Title: Fiber-rich versus fiber-free diet: cecal anionic metabolites in mice colonized with a 14-strain human gut community

BALB/c mice colonized with a defined consortium of 14 human gut bacterial strains were fed either a fiber-rich or a fiber-free diet for 40 days. Charged metabolites in the cecal contents were measured by capillary electrophoresis–mass spectrometry in negative ionization mode. Dietary fiber is the main carbohydrate source for fermentation by colonic bacteria.

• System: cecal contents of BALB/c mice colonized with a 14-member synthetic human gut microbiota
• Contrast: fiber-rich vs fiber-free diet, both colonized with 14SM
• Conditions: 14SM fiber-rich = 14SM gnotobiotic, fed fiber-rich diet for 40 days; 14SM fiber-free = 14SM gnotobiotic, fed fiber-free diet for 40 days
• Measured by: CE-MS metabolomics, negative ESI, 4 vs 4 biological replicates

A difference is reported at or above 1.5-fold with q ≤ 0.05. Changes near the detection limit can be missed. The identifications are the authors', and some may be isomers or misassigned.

Of 75 compounds compared, 27 were higher and 18 lower in “14SM fiber-rich” than in “14SM fiber-free”.

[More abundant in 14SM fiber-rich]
• 2-Isopropylmalic acid — 33x, 4/4 agree
• Glucose 6-phosphate — 19x, 4/4 agree
• Glutaric acid — 11x, 4/4 agree
• Succinic acid — 7.5x, 4/4 agree
• Malonic acid — 4.4x, 4/4 agree
• Citric acid — 3.9x, 4/4 agree
• Indolelactic acid — 3.9x, 4/4 agree
• Pimelic acid — 3.8x, 4/4 agree
• AMP — 3.7x, 4/4 agree
• 4-Pyridoxic acid — 3.5x, 4/4 agree
• Citraconic acid — 3.5x, 4/4 agree
• Nicotinic acid — 3.3x, 4/4 agree
• 2-Hydroxyglutaric acid — 2.9x, 4/4 agree
• Malic acid — 2.5x, 4/4 agree
• 2-Hydroxypentanoic acid — 2.4x, 4/4 agree
• Carbamoylaspartic acid — 2.3x, 4/4 agree
• Glycerol 3-phosphate — 1.8x, 4/4 agree
• Allantoic acid — 1.8x, 4/4 agree
• 2-Hydroxybutyric acid — 1.7x, 4/4 agree

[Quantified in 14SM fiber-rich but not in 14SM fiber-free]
• 3-Hydroxy-3-methylglutaric acid — 4/4 replicates
• NAD+ — 4/4 replicates
• Sinapic acid — 4/4 replicates
• Citramalic acid — 4/4 replicates
• 4-Hydroxybenzoic acid — 4/4 replicates
• UDP-glucose — 4/4 replicates
• Deamido-NAD+ — 4/4 replicates
• Sedoheptulose 7-phosphate — 4/4 replicates

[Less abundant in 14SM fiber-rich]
• S-Sulfocysteine — 12x, 2/2 agree
• Taurocholic acid — 4.2x, 4/4 agree
• N-Acetylaspartic acid — 3.6x, 4/4 agree
• Decanoic acid — 3.3x, 3/3 agree
• N-Acetylmethionine — 3x, 4/4 agree
• CMP — 2.8x, 4/4 agree
• Nonanoic acid — 2.4x, 2/2 agree
• Glucuronic acid — 1.8x, 4/4 agree
• Glycolic acid — 1.6x, 4/4 agree
• 2-Hydroxy-4-methylpentanoic acid — 1.6x, 4/4 agree
• N-Acetylneuraminic acid — 1.6x, 4/4 agree

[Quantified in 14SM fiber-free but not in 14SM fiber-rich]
• 4-Hydroxyphenylacetic acid — 4/4 replicates
• Isovaleric acid — 4/4 replicates
• Quinic acid — 4/4 replicates
• Tartaric acid — 4/4 replicates
• 4-Methyl-2-oxopentanoic acid — 4/4 replicates
• Undecanoic acid — 4/4 replicates
• Mucic acid — 4/4 replicates

On the fiber-rich diet, succinate rises along with sugar phosphates such as glucose 6-phosphate and sedoheptulose 7-phosphate, consistent with more active carbohydrate metabolism. Isovalerate and 4-methyl-2-oxopentanoate, which come from breakdown of branched-chain amino acids, were detected only on the fiber-free diet. This fits a shift toward protein fermentation when fiber is lacking.